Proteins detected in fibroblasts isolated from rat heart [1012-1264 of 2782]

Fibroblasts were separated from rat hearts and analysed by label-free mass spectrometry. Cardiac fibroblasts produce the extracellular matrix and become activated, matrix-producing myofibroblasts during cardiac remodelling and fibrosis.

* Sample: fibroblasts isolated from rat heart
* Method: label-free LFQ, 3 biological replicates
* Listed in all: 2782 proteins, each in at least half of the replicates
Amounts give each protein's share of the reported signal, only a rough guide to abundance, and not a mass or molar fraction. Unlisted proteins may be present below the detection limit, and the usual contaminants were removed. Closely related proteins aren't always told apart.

| gene | protein id | protein name | amount (ppm) | detected in |
| --- | --- | --- | --- | --- |
| Rock2 | Q62868 | Rho-associated protein kinase 2 | 120 | 3/3 |
| Mvd | Q62967 | Diphosphomevalonate decarboxylase | 120 | 3/3 |
| Ncln | Q5XIA1 | BOS complex subunit NCLN | 120 | 3/3 |
| Timm13 | P62076 | Mitochondrial import inner membrane translocase subunit Tim13 | 120 | 3/3 |
| Rps26 | P62856 | Small ribosomal subunit protein eS26 | 120 | 3/3 |
| Ap1b1 | P52303 | AP-1 complex subunit beta-1 | 120 | 3/3 |
| Sri | B0BNJ1 | LOC683667 protein | 120 | 3/3 |
| Arhgef6 | Q5XXR3 | Rho guanine nucleotide exchange factor 6 | 120 | 3/3 |
| Twf1 | Q5RJR2 | Twinfilin-1 | 120 | 3/3 |
| Rpl34 | P11250 | Large ribosomal subunit protein eL34 | 120 | 3/3 |
| Ak2 | P29410 | Adenylate kinase 2, mitochondrial | 120 | 3/3 |
| Vps4b | Q4KLL7 | vesicle-fusing ATPase | 120 | 3/3 |
| Sh3glb1 | Q6AYE2 | Endophilin-B1 | 120 | 3/3 |
| Snx3 | Q5U211 | Sorting nexin-3 | 120 | 3/3 |
| Psma3 | P18422 | Proteasome subunit alpha type-3 | 120 | 3/3 |
| A0A0G2JYD3 | A0A0G2JYD3 |  | 120 | 3/3 |
| Cdc42bpb | Q7TT49 | Serine/threonine-protein kinase MRCK beta | 120 | 3/3 |
| Eif6 | Q3KRD8 | Eukaryotic translation initiation factor 6 | 120 | 3/3 |
| Gyg1 | O08730 | Glycogenin-1 | 120 | 3/3 |
| Grn | P23785 | Progranulin | 120 | 3/3 |
| Pgrmc2 | Q5XIU9 | Membrane-associated progesterone receptor component 2 | 120 | 3/3 |
| Clta | P08081 | Clathrin light chain A | 120 | 3/3 |
| Hint2 | D4AB01 | Histidine triad nucleotide binding protein 2 | 110 | 3/3 |
| Lnpep | P97629 | Leucyl-cystinyl aminopeptidase | 110 | 3/3 |
| Srp72 | D4A7R0 | Signal recognition particle subunit SRP72 | 110 | 3/3 |
| Lpp | Q5XI07 | Lipoma-preferred partner homolog | 110 | 3/3 |
| Cdipt | P70500 | CDP-diacylglycerol--inositol 3-phosphatidyltransferase | 110 | 3/3 |
| Ivd | P12007 | Isovaleryl-CoA dehydrogenase, mitochondrial | 110 | 3/3 |
| Hnrnph1 | Q8VHV7 | Heterogeneous nuclear ribonucleoprotein H | 110 | 3/3 |
| Vldlr | P98166 | Very low-density lipoprotein receptor | 110 | 3/3 |
| Huwe1 | A0A0G2JVW5 | HECT, UBA and WWE domain containing E3 ubiquitin protein ligase 1 | 110 | 3/3 |
| Mff | Q4KM98 | Mitochondrial fission factor | 110 | 3/3 |
| Gnas | P63095 | Guanine nucleotide-binding protein G(s) subunit alpha isoforms short | 110 | 3/3 |
| Lnpk | A0JN29 | Endoplasmic reticulum junction formation protein lunapark | 110 | 3/3 |
| Rpl22l2 | D3ZSF9 | Ribosomal protein L22-like 2 | 110 | 3/3 |
| H1-4 | P15865 | Histone H1.4 | 110 | 3/3 |
| Tor1aip1 | Q5PQX1 | Torsin-1A-interacting protein 1 | 110 | 3/3 |
| Suclg1 | P13086 | Succinate--CoA ligase [ADP/GDP-forming] subunit alpha, mitochondrial | 110 | 3/3 |
| Rab18 | Q5EB77 | Ras-related protein Rab-18 | 110 | 3/3 |
| Flot2 | Q9Z2S9 | Flotillin-2 | 110 | 3/3 |
| Thop1 | P24155 | Thimet oligopeptidase | 110 | 3/3 |
| Dnajc3 | Q9R0T3 | DnaJ homolog subfamily C member 3 | 110 | 3/3 |
| Ak3 | P29411 | GTP:AMP phosphotransferase AK3, mitochondrial | 110 | 3/3 |
| Ndufa13 | D3ZE15 | NADH dehydrogenase [ubiquinone] 1 alpha subcomplex subunit 13 | 110 | 3/3 |
| Golim4 | Q5BJK8 | Golgi integral membrane protein 4 | 110 | 3/3 |
| Ero1a | Q8R4A1 | ERO1-like protein alpha | 110 | 3/3 |
| Igfbp7 | F1M9B2 | Insulin-like growth factor binding protein 7 | 110 | 3/3 |
| Nploc4 | Q9ES54 | Nuclear protein localization protein 4 homolog | 110 | 3/3 |
| Ap2m1 | P84092 | AP-2 complex subunit mu | 110 | 3/3 |
| Slc25a13 | F1LZW6 | Electrogenic aspartate/glutamate antiporter SLC25A13, mitochondrial | 110 | 3/3 |
| Ufl1 | B2GV24 | E3 UFM1-protein ligase 1 | 110 | 3/3 |
| Atp6v1g1 | B2GUV5 | V-type proton ATPase subunit G | 110 | 3/3 |
| Vwa5a | Q75WE7 | von Willebrand factor A domain-containing protein 5A | 110 | 3/3 |
| Pin1 | B0BNL2 | Peptidyl-prolyl cis-trans isomerase | 110 | 3/3 |
| Arf5 | P84083 | ADP-ribosylation factor 5 | 110 | 3/3 |
| Pfkm | Q52KS1 | ATP-dependent 6-phosphofructokinase | 110 | 3/3 |
| Capza1 | B2GUZ5 | F-actin-capping protein subunit alpha-1 | 110 | 3/3 |
| Rtca | Q68FS8 | RNA 3'-terminal phosphate cyclase | 110 | 3/3 |
| Mcm7 | Q6AYN8 | DNA helicase | 110 | 3/3 |
| Tmed7 | D3ZTX0 | Transmembrane emp24 domain-containing protein 7 | 110 | 3/3 |
| Memo1 | Q4QQR9 | Protein MEMO1 | 110 | 3/3 |
| Iars2 | A0A0G2K261 | Isoleucine--tRNA ligase, mitochondrial | 110 | 3/3 |
| Rab21 | Q6AXT5 | Ras-related protein Rab-21 | 110 | 3/3 |
| Arpc5 | Q4KLF8 | Actin-related protein 2/3 complex subunit 5 | 110 | 3/3 |
| Sorbs2 | O35413 | Sorbin and SH3 domain-containing protein 2 | 110 | 3/3 |
| Vamp3 | P63025 | Vesicle-associated membrane protein 3 | 110 | 3/3 |
| Capn1 | P97571 | Calpain-1 catalytic subunit | 110 | 3/3 |
| Acp1 | P41498 | Low molecular weight phosphotyrosine protein phosphatase | 110 | 3/3 |
| Drg2 | A0A0G2KAI8 | Developmentally regulated GTP binding protein 2 | 110 | 3/3 |
| Pbdc1 | G3V6C3 | Polysaccharide biosynthesis domain containing 1 | 110 | 3/3 |
| Efhd2 | Q4FZY0 | EF-hand domain-containing protein D2 | 110 | 3/3 |
| Hspa1b/Hspa1a | P0DMW1 | Heat shock 70 kDa protein 1B | 110 | 3/3 |
| Pafah1b3 | O35263 | Platelet-activating factor acetylhydrolase IB subunit alpha1 | 110 | 3/3 |
| P3h3 | B5DFB0 | procollagen-proline 3-dioxygenase | 110 | 3/3 |
| Hdgf | Q8VHK7 | Hepatoma-derived growth factor | 110 | 3/3 |
| Tjp1 | A0A0G2K2P5 | Tight junction protein ZO-1 | 110 | 3/3 |
| Vps29 | B2RZ78 | Vacuolar protein sorting-associated protein 29 | 110 | 3/3 |
| Srsf7 | D4A720 | Serine/arginine-rich splicing factor 7 | 110 | 3/3 |
| Bcat2 | O35854 | Branched-chain-amino-acid aminotransferase, mitochondrial | 110 | 3/3 |
| Rps23 | P62268 | Small ribosomal subunit protein uS12 | 110 | 3/3 |
| Dnaja1 | P63036 | DnaJ homolog subfamily A member 1 | 110 | 3/3 |
| Psmd9 | Q9WTV5 | 26S proteasome non-ATPase regulatory subunit 9 | 110 | 3/3 |
| Cluh | A0A0U1RRV5 | Clustered mitochondria protein homolog | 110 | 3/3 |
| Impdh1 | D3ZLZ7 | Inosine-5'-monophosphate dehydrogenase 1 | 100 | 3/3 |
| Rps29 | P62275 | Small ribosomal subunit protein uS14 | 100 | 3/3 |
| Acadm | P08503 | Medium-chain specific acyl-CoA dehydrogenase, mitochondrial | 100 | 3/3 |
| Ppm1f | Q9WVR7 | Protein phosphatase 1F | 100 | 3/3 |
| Ctsa | Q6AYS3 |  | 100 | 3/3 |
| Sgta | O70593 | Small glutamine-rich tetratricopeptide repeat-containing protein alpha | 100 | 3/3 |
| Stoml2 | Q4FZT0 | Stomatin-like protein 2, mitochondrial | 100 | 3/3 |
| Gorasp2 | Q9R064 | Golgi reassembly-stacking protein 2 | 100 | 3/3 |
| Ergic1 | F1LU48 | Endoplasmic reticulum-Golgi intermediate compartment protein | 100 | 3/3 |
| Cox6b1 | D3ZD09 |  | 100 | 3/3 |
| Aldh1a2 | Q63639 | Retinal dehydrogenase 2 | 100 | 3/3 |
| Tuba4a | Q5XIF6 | Tubulin alpha-4A chain | 100 | 3/3 |
| Pnp | P85973 | Purine nucleoside phosphorylase | 100 | 3/3 |
| Faf2 | Q5BK32 | FAS-associated factor 2 | 100 | 3/3 |
| Raph1 | D4ADX8 | Ras association (RalGDS/AF-6) and pleckstrin homology domains 1 | 100 | 3/3 |
| A0A0G2K8K0 | A0A0G2K8K0 |  | 100 | 3/3 |
| Nrdc | P47245 | Nardilysin | 100 | 3/3 |
| Col6a1 | D3ZUL3 | Collagen alpha-1(VI) chain | 100 | 3/3 |
| Ppp1r12a | Q10728 | Protein phosphatase 1 regulatory subunit 12A | 100 | 3/3 |
| Txndc17 | B0K010 | Thioredoxin domain-containing protein 17 | 100 | 3/3 |
| Rpl30 | P62890 | Large ribosomal subunit protein eL30 | 100 | 3/3 |
| Col12a1 | A0A0G2KAJ7 | Collagen type XII alpha 1 chain | 100 | 3/3 |
| Jak1 | G3V9W2 | Tyrosine-protein kinase | 100 | 3/3 |
| Pfas | D4AB17 | Phosphoribosylformylglycinamidine synthase | 100 | 3/3 |
| Gnaq | P82471 | Guanine nucleotide-binding protein G(q) subunit alpha | 100 | 3/3 |
| Tnpo3 | D4AAM0 | Transportin 3 | 100 | 3/3 |
| Tmed2 | Q63524 | Transmembrane emp24 domain-containing protein 2 | 100 | 3/3 |
| Uchl3 | Q91Y78 | Ubiquitin carboxyl-terminal hydrolase isozyme L3 | 100 | 3/3 |
| U2af2 | F2Z3T9 | Splicing factor U2AF subunit | 100 | 3/3 |
| Pfdn2 | B0BN18 | Prefoldin subunit 2 | 100 | 3/3 |
| Cisd2 | D4AAE9 | CDGSH iron sulfur domain 2 | 100 | 3/3 |
| Idi1 | O35760 | Isopentenyl-diphosphate Delta-isomerase 1 | 100 | 3/3 |
| Ap2a1 | D3ZUY8 | AP-2 complex subunit alpha | 100 | 3/3 |
| Tmx1 | Q52KJ9 | Thioredoxin-related transmembrane protein 1 | 100 | 3/3 |
| Sod2 | P07895 | Superoxide dismutase [Mn], mitochondrial | 99 | 3/3 |
| Slk | O08815 | STE20-like serine/threonine-protein kinase | 99 | 3/3 |
| Prps1 | P60892 | Ribose-phosphate pyrophosphokinase 1 | 99 | 3/3 |
| Get3 | G3V9T7 | ATPase Get3 | 99 | 3/3 |
| Gosr2 | O35165 | Golgi SNAP receptor complex member 2 | 99 | 3/3 |
| Cfl2 | M0RC65 | Cofilin 2 | 98 | 3/3 |
| Bag2 | F1LQH9 |  | 98 | 3/3 |
| Arfip1 | Q9JHU5 | Arfaptin-1 | 98 | 3/3 |
| Hspb2 | O35878 | Heat shock protein beta-2 | 98 | 3/3 |
| Cyp1b1 | Q64678 | Cytochrome P450 1B1 | 98 | 3/3 |
| Bcat1 | P54690 | Branched-chain-amino-acid aminotransferase, cytosolic | 98 | 3/3 |
| Palld | P0C5E3 | Palladin | 97 | 3/3 |
| Ehd2 | Q4V8H8 | EH domain-containing protein 2 | 97 | 3/3 |
| Bcar1 | Q63767 | Breast cancer anti-estrogen resistance protein 1 | 97 | 3/3 |
| Chordc1 | D4A4T9 | Cysteine and histidine-rich domain-containing protein 1 | 97 | 3/3 |
| Dhx15 | D3ZD97 | RNA helicase | 97 | 3/3 |
| Lss | P48450 | Lanosterol synthase | 96 | 3/3 |
| Lamtor3 | Q5U204 | Ragulator complex protein LAMTOR3 | 96 | 3/3 |
| Atp5pf | P21571 | ATP synthase peripheral stalk subunit F6, mitochondrial | 96 | 3/3 |
| Fis1 | P84817 | Mitochondrial fission 1 protein | 96 | 3/3 |
| Tom1 | Q5XI21 | Target of myb1 homolog (Chicken) | 96 | 3/3 |
| Bax | Q63690 | Apoptosis regulator BAX | 96 | 3/3 |
| Slc25a11 | P97700 | Mitochondrial 2-oxoglutarate/malate carrier protein | 96 | 3/3 |
| Selenof | Q923V8 | Selenoprotein F | 96 | 3/3 |
| Rpgrip1l | D3Z8G3 | Rpgrip1-like | 95 | 2/3 |
| Dad1 | P61805 | Dolichyl-diphosphooligosaccharide--protein glycosyltransferase subunit DAD1 | 95 | 3/3 |
| Ddx19a | Q68FX3 | RNA helicase | 95 | 3/3 |
| Vps25 | P0C0A1 | Vacuolar protein-sorting-associated protein 25 | 95 | 3/3 |
| Psph | Q5M819 | Phosphoserine phosphatase | 95 | 3/3 |
| Col4a1 | F1MA59 | Collagen type IV alpha 1 chain | 95 | 3/3 |
| Ppp4r1 | Q8VI02 | Serine/threonine-protein phosphatase 4 regulatory subunit 1 | 94 | 3/3 |
| Atp6v0d1 | Q5M7T6 | V-type proton ATPase subunit | 94 | 3/3 |
| Nt5c2 | D3ZMY7 | Cytosolic purine 5'-nucleotidase | 93 | 3/3 |
| Nampt | Q80Z29 | Nicotinamide phosphoribosyltransferase | 93 | 3/3 |
| Sdhb | P21913 | Succinate dehydrogenase [ubiquinone] iron-sulfur subunit, mitochondrial | 93 | 3/3 |
| Ddx17 | E9PT29 | RNA helicase | 93 | 3/3 |
| Ndufs2 | Q641Y2 | NADH dehydrogenase [ubiquinone] iron-sulfur protein 2, mitochondrial | 93 | 3/3 |
| Nagk | P81799 | N-acetyl-D-glucosamine kinase | 93 | 3/3 |
| Dnajb4 | Q5XIP0 | DnaJ heat shock protein family (Hsp40) member B4 | 93 | 3/3 |
| Pafah1b1 | P63004 | Platelet-activating factor acetylhydrolase IB subunit alpha | 93 | 3/3 |
| Hspbp1 | Q6IMX7 | Hsp70-binding protein 1 | 93 | 3/3 |
| Pycr3 | Q5PQJ6 | Pyrroline-5-carboxylate reductase 3 | 93 | 3/3 |
| Pitpnb | P53812 | Phosphatidylinositol transfer protein beta isoform | 92 | 3/3 |
| Rab3gap2 | Q5U1Z0 | Rab3 GTPase-activating protein non-catalytic subunit | 92 | 3/3 |
| Abcf1 | Q6MG08 | ATP-binding cassette sub-family F member 1 | 92 | 3/3 |
| Sec13 | Q5XFW8 | Protein SEC13 homolog | 92 | 3/3 |
| Vps26a | Q6AY86 | Vacuolar protein sorting-associated protein 26A | 92 | 3/3 |
| G6pc | Q5FVM2 |  | 92 | 3/3 |
| Aip | Q5FWY5 | AH receptor-interacting protein | 92 | 3/3 |
| Gns | Q32KJ5 | N-acetylglucosamine-6-sulfatase | 92 | 3/3 |
| Arl3 | P37996 | ADP-ribosylation factor-like protein 3 | 92 | 3/3 |
| Larp1 | F1M062 | La ribonucleoprotein 1, translational regulator | 92 | 3/3 |
| Cpd | Q9JHW1 | Carboxypeptidase D | 91 | 3/3 |
| Aacs | Q9JMI1 | Acetoacetyl-CoA synthetase | 91 | 3/3 |
| Dnajc13 | D3ZN27 | DnaJ heat shock protein family (Hsp40) member C13 | 91 | 3/3 |
| Tnks1bp1 | D3ZF26 | Tankyrase 1 binding protein 1 | 91 | 3/3 |
| H2aj | A9UMV8 | Histone H2A.J | 91 | 3/3 |
| Crk | Q63768 | Adapter molecule crk | 90 | 3/3 |
| Fndc3b | D4A0W7 | Fibronectin type III domain containing 3B | 90 | 3/3 |
| Psmb3 | P40112 | Proteasome subunit beta type-3 | 90 | 3/3 |
| Adpgk | G3V784 | ADP-dependent glucokinase | 90 | 3/3 |
| Acbd3 | Q7TNY6 | Golgi resident protein GCP60 | 89 | 3/3 |
| Slc38a2 | Q9JHE5 | Sodium-coupled neutral amino acid symporter 2 | 89 | 3/3 |
| Dbt | B2GV15 | Dihydrolipoamide acetyltransferase component of pyruvate dehydrogenase complex | 89 | 3/3 |
| G3bp2 | Q6AY21 | Ras GTPase-activating protein-binding protein 2 | 89 | 3/3 |
| Sec24c | A0A0G2JZF0 | SEC24 homolog C, COPII coat complex component | 89 | 3/3 |
| Cnot1 | G3V7M0 | CCR4-NOT transcription complex, subunit 1 | 89 | 3/3 |
| Zw10 | Q4V8C2 | Centromere/kinetochore protein zw10 homolog | 89 | 3/3 |
| Grpel1 | P97576 | GrpE protein homolog 1, mitochondrial | 89 | 3/3 |
| Ca3 | P14141 | Carbonic anhydrase 3 | 89 | 3/3 |
| Tsc22d1 | P62501 | TSC22 domain family protein 1 | 88 | 3/3 |
| Snx1 | Q99N27 | Sorting nexin-1 | 88 | 3/3 |
| Ehbp1l1 | A0A0G2K6R8 | EH domain binding protein 1-like 1 | 88 | 3/3 |
| Sec23ip | G3V8Q8 | SEC23-interacting protein | 88 | 3/3 |
| Impact | Q5GFD9 | Protein IMPACT | 88 | 3/3 |
| A0A0G2K9D7 | A0A0G2K9D7 |  | 88 | 3/3 |
| Mcu | A0A0G2K059 | Calcium uniporter protein | 88 | 3/3 |
| Ykt6 | Q5EGY4 | Synaptobrevin homolog YKT6 | 88 | 3/3 |
| Trim72 | A0JPQ4 | Tripartite motif-containing protein 72 | 88 | 3/3 |
| Ewsr1 | A0A0G2K850 | RNA-binding protein EWS | 87 | 3/3 |
| Pcyox1 | Q99ML5 | Prenylcysteine oxidase 1 | 87 | 3/3 |
| Lima1 | F1LR10 | LIM domain and actin-binding protein 1 | 87 | 3/3 |
| Ap1m1 | Q32Q06 | AP-1 complex subunit mu-1 | 87 | 3/3 |
| Marcksl1 | Q9EPH2 | MARCKS-related protein | 87 | 3/3 |
| Lrpap1 | Q99068 | Alpha-2-macroglobulin receptor-associated protein | 87 | 3/3 |
| Tsg101 | Q6IRE4 | Tumor susceptibility gene 101 protein | 87 | 3/3 |
| Gsto1 | Q9Z339 | Glutathione S-transferase omega-1 | 87 | 3/3 |
| Tmx4 | G3V912 | Thioredoxin-related transmembrane protein 4 | 87 | 3/3 |
| Ppp1cb | P62142 | Serine/threonine-protein phosphatase PP1-beta catalytic subunit | 87 | 3/3 |
| Mtdh | Q9Z1W6 | Protein LYRIC | 87 | 3/3 |
| Cdh13 | Q8R490 | Cadherin-13 | 86 | 3/3 |
| Rps6ka3 | D3Z8E0 | Ribosomal protein S6 kinase | 86 | 3/3 |
| Farp1 | F1LYQ8 | FERM, ARHGEF and pleckstrin domain-containing protein 1 | 86 | 3/3 |
| Asph | A0A096MJA9 | Aspartyl/asparaginyl beta-hydroxylase | 86 | 3/3 |
| Tecr | Q64232 | Very-long-chain enoyl-CoA reductase | 86 | 3/3 |
| Itm2b | Q5XIE8 | Integral membrane protein 2B | 86 | 3/3 |
| Acsf2 | Q499N5 | Medium-chain acyl-CoA ligase ACSF2, mitochondrial | 86 | 3/3 |
| Slc25a12 | F1LX07 | Electrogenic aspartate/glutamate antiporter SLC25A12, mitochondrial | 86 | 3/3 |
| Eml2 | Q6P6T4 | Echinoderm microtubule-associated protein-like 2 | 85 | 3/3 |
| Acad9 | B1WC61 | Complex I assembly factor ACAD9, mitochondrial | 85 | 3/3 |
| Atp6v1c1 | Q5FVI6 | V-type proton ATPase subunit C 1 | 85 | 3/3 |
| Vac14 | Q80W92 | Protein VAC14 homolog | 85 | 3/3 |
| Hdhd2 | Q6AYR6 | Haloacid dehalogenase-like hydrolase domain-containing protein 2 | 85 | 3/3 |
| Ddah2 | Q6MG60 | Putative hydrolase DDAH2 | 85 | 3/3 |
| Pdxdc1 | G3V6B0 | Pyridoxal-dependent decarboxylase domain-containing protein 1 | 85 | 3/3 |
| Slc1a5 | D3ZJ25 | Neutral amino acid transporter B(0) | 85 | 3/3 |
| Slc27a3 | D3ZJA9 | long-chain-fatty-acid--CoA ligase | 85 | 3/3 |
| Snx6 | B5DEY8 | Sorting nexin | 85 | 3/3 |
| Adh5 | P12711 | Alcohol dehydrogenase class-3 | 85 | 3/3 |
| Sar1b | Q5HZY2 | Small COPII coat GTPase SAR1B | 85 | 3/3 |
| Fubp1 | Q32PX7 | Far upstream element-binding protein 1 | 84 | 3/3 |
| Snapin | P60192 | SNARE-associated protein Snapin | 84 | 3/3 |
| Gfm1 | Q07803 | Elongation factor G, mitochondrial | 84 | 3/3 |
| Snx5 | B1H267 | Sorting nexin-5 | 84 | 3/3 |
| Sumo2 | P61959 | Small ubiquitin-related modifier 2 | 84 | 3/3 |
| Fth1 | P19132 | Ferritin heavy chain | 84 | 3/3 |
| M6pr | Q6AY20 | Cation-dependent mannose-6-phosphate receptor | 84 | 3/3 |
| Mms19 | M0R6T4 | MMS19 nucleotide excision repair protein | 84 | 3/3 |
| Kpna4 | Q56R17 | Importin subunit alpha | 84 | 3/3 |
| Clint1 | Q6DGF2 | Enthoprotin | 83 | 3/3 |
| Enah | A0A0G2K6I4 | Protein enabled homolog | 83 | 3/3 |
| Stt3b | B2RYD7 | Dolichyl-diphosphooligosaccharide--protein glycosyltransferase subunit STT3B | 83 | 3/3 |
| Etfdh | Q6UPE1 | Electron transfer flavoprotein-ubiquinone oxidoreductase, mitochondrial | 83 | 3/3 |
| Ndufb4 | F1LPG5 | NADH dehydrogenase [ubiquinone] 1 beta subcomplex subunit 4 | 83 | 3/3 |
| Wasf2 | E9PTF9 |  | 83 | 3/3 |
| Gpx8 | D3ZPW7 | Glutathione peroxidase | 83 | 3/3 |
| Bzw1 | Q6P7P5 | eIF5-mimic protein 2 | 82 | 3/3 |
| Phykpl | A0A0G2KB65 | 5-phosphohydroxy-L-lysine phospho-lyase | 82 | 3/3 |
| Ppil3 | Q812D3 | Peptidyl-prolyl cis-trans isomerase-like 3 | 82 | 3/3 |
| Clns1a | Q04753 | Methylosome subunit pICln | 82 | 3/3 |
| Pcna | P04961 | Proliferating cell nuclear antigen | 82 | 3/3 |
| Ctsl | P07154 | Procathepsin L | 82 | 3/3 |
| Osbp | D4A9D8 | Oxysterol-binding protein | 82 | 3/3 |
| Eps15 | E9PSY8 | Epidermal growth factor receptor pathway substrate 15 | 82 | 3/3 |
| Nisch | Q4G017 | Nischarin | 82 | 3/3 |
| Igf2bp3 | A0A0G2K0Y2 | Insulin-like growth factor 2 mRNA binding protein 3 | 82 | 3/3 |